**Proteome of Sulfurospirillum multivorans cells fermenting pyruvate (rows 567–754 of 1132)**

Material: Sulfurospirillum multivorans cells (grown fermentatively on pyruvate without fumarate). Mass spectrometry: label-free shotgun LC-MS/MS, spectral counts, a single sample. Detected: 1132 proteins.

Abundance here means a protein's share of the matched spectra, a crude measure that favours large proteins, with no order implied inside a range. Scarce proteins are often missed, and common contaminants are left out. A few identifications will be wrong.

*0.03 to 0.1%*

| gene name | protein id | protein name |
| --- | --- | --- |
| acpP | A0AA86AQ08 | Acyl carrier protein |
| apt | A0AA86AMH7 | Adenine phosphoribosyltransferase |
| aroA | A0AA86AKS6 | 3-phosphoshikimate 1-carboxyvinyltransferase |
| aspA1 | A0AA86API1 | Aspartate ammonia-lyase |
| clpX | A0AA86AJ81 | ATP-dependent Clp protease ATP-binding subunit ClpX |
| coaBC | A0AA86AN41 | Coenzyme A biosynthesis bifunctional protein CoaBC |
| coaE | A0AA86DWZ5 | Dephospho-CoA kinase |
| dapE | A0AA86AK03 | Succinyl-diaminopimelate desuccinylase |
| ddaH | A0AA86ALD0 | NG,NG-dimethylarginine dimethylaminohydrolase 1 |
| dnaJ | A0AA86AJR7 | Chaperone protein DnaJ |
| dnaX | A0AA86DXB9 | DNA polymerase III subunit gamma/tau |
| dsbD | A0AA86AP44 | Protein-disulfide reductase |
| efp | A0AA86DZ52 | Elongation factor P |
| era | A0AA86AL93 | GTPase Era |
| fabH | A0AA86DYF7 | Beta-ketoacyl-[acyl-carrier-protein] synthase III |
| feoB1 | A0AA86AMM3 | Ferrous iron transport protein B |
| flgH | A0AA86ANL6 | Flagellar L-ring protein |
| fliG | A0AA86AJI1 | Flagellar motor switch protein FliG |
| fumC | A0AA86ALL2 | Fumarate hydratase class II |
| glyQ | A0AA86ANI1 | Glycine--tRNA ligase alpha subunit |
| gmk | A0AA86ALK0 | Guanylate kinase |
| groS | A0AA86AKR5 | Co-chaperonin GroES |
| hldE | A0AA86DYX6 | Bifunctional protein HldE |
| hydA | A0AA86ALJ1 | Membrane-bound NiFe hydrogenase small chain |
| hyfC | A0AA86AQ40 | Hydrogenase-4 component C, membrane subunit |
| hyfF | A0AA86AQ66 | Hydrogenase-4 component F, membrane-subunit |
| hyfJ | A0AA86APS7 | Hydrogenase 4 accessory protein |
| ispH | A0AA86AJV7 | 4-hydroxy-3-methylbut-2-enyl diphosphate reductase |
| lepB | A0AA86AMT3 | Signal peptidase I |
| leuD2 | A0AA86E078 | 3-isopropylmalate dehydratase small subunit |
| lptB | A0AA86DZS0 | Lipopolysaccharide export system ATP-binding protein LptB |
| lpxA | A0AA86DX29 | Acyl-[acyl-carrier-protein]--UDP-N-acetylglucosamine O-acyltransferase |
| lpxB | A0AA86AJS2 | Lipid-A-disaccharide synthase |
| minD | A0AA86DZ40 | Septum site-determining protein MinD |
| moeA2 | A0AA86ALK5 | Molybdopterin molybdenumtransferase |
| mqnE | A0AA86ANN0 | Aminodeoxyfutalosine synthase |
| mreB2 | A0AA86AP75 | Cell shape-determining protein MreB |
| murE | A0AA86E0F9 | UDP-N-acetylmuramoyl-L-alanyl-D-glutamate--2,6-diaminopimelate ligase |
| mutS2 | A0AA86DXD6 | Endonuclease MutS2 |
| nadD | A0AA86AJS3 | Multifunctional fusion protein |
| napA | A0AA86AK62 | Nitrate reductase |
| nrdC | A0AA86DWZ0 | Ribonucleotide reductase of class III (Anaerobic), activating protein |
| plsX | A0AA86AJB6 | Phosphate acyltransferase |
| poxB | A0AA86AM35 | Pyruvate dehydrogenase [ubiquinone] |
| ppsA | A0AA86ALG4 | Phosphoenolpyruvate synthase |
| prmA | A0AA86ANE5 | Ribosomal protein L11 methyltransferase |
| proB | A0AA86AJR0 | Glutamate 5-kinase |
| psd2 | A0AA86AQ30 | Phosphatidylserine decarboxylase proenzyme |
| pseB | A0AA86ARF8 | UDP-N-acetylglucosamine 4,6-dehydratase |
| purQ | A0AA86AM70 | Phosphoribosylformylglycinamidine synthase subunit PurQ |
| purS | A0AA86ALY3 | Phosphoribosylformylglycinamidine synthase subunit PurS |
| pyrF | A0AA86AQ13 | Orotidine 5'-phosphate decarboxylase |
| rfbA1 | A0AA86AQ47 | Glucose-1-phosphate thymidylyltransferase |
| rfbB1 | A0AA86AMZ8 | dTDP-glucose 4,6-dehydratase |
| rfbF | A0AA86ANP1 | Glucose-1-phosphate cytidylyltransferase |
| rimP | A0AA86AJC7 | Ribosome maturation factor RimP |
| rlpA | A0AA86AKI7 | Probable endolytic peptidoglycan transglycosylase RlpA |
| rnc | A0AA86AQN9 | Ribonuclease 3 |
| rpiB | A0AA86AKQ8 | Ribose 5-phosphate isomerase B |
| rplM | A0AA86E3J1 | Large ribosomal subunit protein uL13 |
| rplT | A0AA86AIR4 | Large ribosomal subunit protein bL20 |
| rplV | A0AA86AN90 | Large ribosomal subunit protein uL22 |
| rpsL | A0AA86DX93 | Small ribosomal subunit protein uS12 |
| rpsQ | A0AA86ANH1 | Small ribosomal subunit protein uS17 |
| rsmA | A0AA86AJ55 | Ribosomal RNA small subunit methyltransferase A |
| SMUL_0017 | A0AA86DY53 | Transcriptional regulator, GntR family |
| SMUL_0059 | A0AA86AIJ4 | D-2-hydroxyacid dehydrogenase |
| SMUL_0077 | A0AA86AIW4 | FAD-dependent dehydrogenase |
| SMUL_0093 | A0AA86AIK7 | Iron chelate uptake transporter (FeCT) family, ATPase |
| SMUL_0096 | A0AA86AIX1 | Methyltransferase domain-containing protein |
| SMUL_0120 | A0AA86DWZ3 | Replication-associated recombination protein A |
| SMUL_0121 | A0AA86AJJ1 | Flagellar hook-length control protein-like C-terminal domain-containing protein |
| SMUL_0140 | A0AA86AKU3 | Recombinase-like protein |
| SMUL_0143 | A0AA86DY89 | Lipoprotein |
| SMUL_0171 | A0AA86DX08 | Peptidyl-prolyl cis-trans isomerase |
| SMUL_0213 | A0AA86AIW5 | Aldehyde dehydrogenase |
| SMUL_0217 | A0AA86AJ60 | Periplasmic protein |
| SMUL_0226 | A0AA86DX26 | rRNA methylase |
| SMUL_0227 | A0AA86AJQ4 | Membrane protein |
| SMUL_0363 | A0AA86AJ33 | 3-oxoacyl-[acyl-carrier-protein] reductase FabG |
| SMUL_0423 | A0AA86AK20 | Methyltransferase |
| SMUL_0453 | A0AA86AK36 | D-glutamate cyclase-like C-terminal domain-containing protein |
| SMUL_0454 | A0AA86AJ84 | Hydro-lyase |
| SMUL_0457 | A0AA86DX83 | Ester cyclase |
| SMUL_0575 | A0AA86DYW5 | Cytochrome c551 peroxidase |
| SMUL_0617 | A0AA86E1M0 | D-glycerate transporter |
| SMUL_0696 | A0AA86DYT1 | Fis family transcriptional regulator |
| SMUL_0698 | A0AA86E1P9 | adenosylhomocysteine nucleosidase |
| SMUL_0706 | A0AA86AJQ0 | RNA polymerase-binding transcription factor DksA |
| SMUL_0711 | A0AA86DYT6 | Membrane protein |
| SMUL_0743 | A0AA86E1Q8 | Two-component system response regulator |
| SMUL_0793 | A0AA86AK73 | HIT-family protein |
| SMUL_0808 | A0AA86AK82 | Methyl-accepting chemotaxis protein |
| SMUL_0865 | A0AA86E1U4 | Deoxyribonuclease |
| SMUL_0948 | A0AA86AK55 | Ferredoxin thioredoxin reductase-like protein |
| SMUL_0979 | A0AA86AKA2 | Probable transcriptional regulatory protein SMUL_0979 |
| SMUL_0980 | A0AA86AMC9 | LUD domain-containing protein |
| SMUL_1033 | A0AA86AKU1 | Lactate utilization protein A |
| SMUL_1135 | A0AA86AMZ1 | Response regulator |
| SMUL_1204 | A0AA86AMF1 | Periplasmic protein |
| SMUL_1234 | A0AA86DZI2 | Uncharacterized protein |
| SMUL_1314 | A0AA86AKQ2 | NACHT domain-containing protein |
| SMUL_1320 | A0AA86AN96 | ABC transporter membrane fusion protein, PltH-like |
| SMUL_1334 | A0AA86DZA5 | Superoxide reductase |
| SMUL_1352 | A0AA86ANC9 | Methyl-accepting chemotaxis protein |
| SMUL_1358 | A0AA86ALT8 | Transcriptional regulator, TetR family |
| SMUL_1364 | A0AA86DZB4 | NAD(P)H nitroreductase |
| SMUL_1488 | A0AA86ANL8 | Type II secretion system protein F |
| SMUL_1655 | A0AA86ANY8 | serine O-acetyltransferase |
| SMUL_1681 | A0AA86DY85 | Anaerobic C4-dicarboxylate transporter |
| SMUL_1690 | A0AA86ALR8 | RCK C-terminal domain-containing protein |
| SMUL_1694 | A0AA86ALC9 | ATP-dependent zinc metalloproteinase |
| SMUL_1787 | A0AA86ANU1 | Site-specific DNA-methyltransferase (adenine-specific) |
| SMUL_1876 | A0AA86ALW7 | Uncharacterized protein |
| SMUL_1910 | A0AA86DZT0 | O-succinylhomoserine sulfhydrylase |
| SMUL_2017 | A0AA86E2Z8 | DNA recombination-mediator protein A |
| SMUL_2037 | A0AA86AP42 | HD-GYP domain-containing protein |
| SMUL_2057 | A0AA86APB3 | Thioredoxin-like domain-containing protein |
| SMUL_2091 | A0AA86APQ3 | CBS domain-containing protein |
| SMUL_2098 | A0AA86DYL3 | Methyltransferase |
| SMUL_2141 | A0AA86AN15 | Molybdopterin oxidoreductase |
| SMUL_2142 | A0AA86E075 | HD/GGDEF domain regulatory protein |
| SMUL_2179 | A0AA86API7 | diguanylate cyclase |
| SMUL_2207 | A0AA86AMD3 | Uncharacterized protein |
| SMUL_2272 | A0AA86E043 | DNA 3'-5' helicase |
| SMUL_2312 | A0AA86AMI1 | Dimethylsulfoxide reductase DmsA |
| SMUL_2326 | A0AA86ANL0 | Acetyltransferase |
| SMUL_2338 | A0AA86E065 | Anthranilate synthase component II |
| SMUL_2445 | A0AA86E0A0 | YaaH family transporter |
| SMUL_2446 | A0AA86AQ72 | 5-histidylcysteine sulfoxide synthase |
| SMUL_2494 | A0AA86ANQ8 | Glycosyltransferase |
| SMUL_2495 | A0AA86E0H3 | ADP-heptose-lps heptosyltransferase II |
| SMUL_2523 | A0AA86AQF5 | Ubiquinol cytochrome c oxidoreductase, cytochrome C1 subunit |
| SMUL_2551 | A0AA86DYZ0 | DarT domain-containing protein |
| SMUL_2554 | A0AA86AQE1 | Acylneuraminate cytidylyltransferase |
| SMUL_2558 | A0AA86E0J0 | Teichoic acid export ATP-binding and carbohydrate-binding protein |
| SMUL_2559 | A0AA86AN97 | KilA-N DNA-binding domain-containing protein |
| SMUL_2596 | A0AA86AQB9 | PhoU-like protein |
| SMUL_2657 | A0AA86DZ21 | histidine kinase |
| SMUL_2722 | A0AA86AQQ9 | Periplasmic protein |
| SMUL_2788 | A0AA86AQG9 | Cell division inhibitor |
| SMUL_2863 | A0AA86E0S2 | ABC-type tungstate transport system, ATP-binding protein |
| SMUL_2886 | A0AA86AQT6 | ModE-like regulatory protein |
| SMUL_2904 | A0AA86E0M7 | Polyferredoxin |
| SMUL_2907 | A0AA86AR12 | Response regulator |
| SMUL_2944 | A0AA86ANN1 | Transglutaminase-like enzyme |
| SMUL_3039 | A0AA86DZD8 | Periplasmic protein |
| SMUL_3092 | A0AA86APG6 | Ferredoxin--sulfite reductase |
| SMUL_3282 | A0AA86ARK3 | Polysulfide reductase / sulfide dehydrogenase, chain A |
| SMUL_3294 | A0AA86E0Z2 | LemA protein |
| spoT | A0AA86AKH7 | Guanosine-3',5'-bis(Diphosphate) 3'-pyrophosphohydrolase |
| tal | A0AA86AKJ5 | Transaldolase |
| thiD | A0AA86AKT0 | hydroxymethylpyrimidine kinase |
| thiG | A0AA86ANZ4 | Thiazole synthase |
| thrB | A0AA86E1C7 | Homoserine kinase |
| trkA | A0AA86DXK3 | Trk system potassium uptake protein TrkA |
| trmB | A0AA86DXJ1 | tRNA (guanine-N(7)-)-methyltransferase |
| trpC | A0AA86ALM0 | Indole-3-glycerol phosphate synthase |
| trpE | A0AA86AKP1 | Anthranilate synthase component 1 |
| truD | A0AA86ALB5 | tRNA pseudouridine synthase D |
| trx2 | A0AA86DX86 | Thioredoxin |
| ubiE | A0AA86AJL5 | Demethylmenaquinone methyltransferase |

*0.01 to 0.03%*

| gene name | accession | name |
| --- | --- | --- |
| accB | A0AA86DZH4 | Biotin carboxyl carrier protein of acetyl-CoA carboxylase |
| ccoN | A0AA86ANA7 | cytochrome-c oxidase |
| fliF | A0AA86AL96 | Flagellar M-ring protein |
| fliL | A0AA86DZ43 | Flagellar protein FliL |
| hspR | A0AA86DYH5 | Heat shock protein HspR |
| nuoI | A0AA86DYA8 | NADH-quinone oxidoreductase subunit I |
| pxpA | A0AA86ANZ8 | 5-oxoprolinase subunit A |
| secG | A0AA86AR75 | Protein-export membrane protein SecG |
| SMUL_0765 | A0AA86AKQ1 | Chemotaxis regulator CheY |
| SMUL_0863 | A0AA86DYY3 | L-lactate permease |
| SMUL_0873 | A0AA86AK10 | N-acetyltransferase |
| SMUL_1122 | A0AA86AMX0 | Thiol-disulfide oxidoreductase ResA-like protein |
| SMUL_1163 | A0AA86DXT3 | Phospholipase D-like domain-containing protein |
| SMUL_1246 | A0AA86E269 | Lipoprotein |
| SMUL_1455 | A0AA86ANJ6 | 2-oxoglutarate oxidoreductase, gamma subunit |
| SMUL_1968 | A0AA86DYG0 | Nucleotidyl-binding protein |
| SMUL_1972 | A0AA86E2Y4 | Diguanylate cyclase |
| SMUL_2025 | A0AA86ALZ8 | Dinitrogenase iron-molybdenum cofactor biosynthesis domain-containing protein |
| SMUL_2060 | A0AA86DZX9 | cysteine-S-conjugate beta-lyase |
| SMUL_2178 | A0AA86AMH6 | Methyl-accepting chemotaxis protein |
| SMUL_2408 | A0AA86ANR5 | YceI family protein |
| SMUL_2490 | A0AA86E0B0 | Lipid A biosynthesis lauroyl acyltransferase |
| SMUL_2649 | A0AA86E0L9 | FixH domain-containing protein |
| SMUL_2749 | A0AA86DZ51 | YtxH domain-containing protein |
| SMUL_2752 | A0AA86AQR4 | Ferritin-like protein |
| SMUL_3094 | A0AA86AR99 | O-acetylhomoserine aminocarboxypropyltransferase |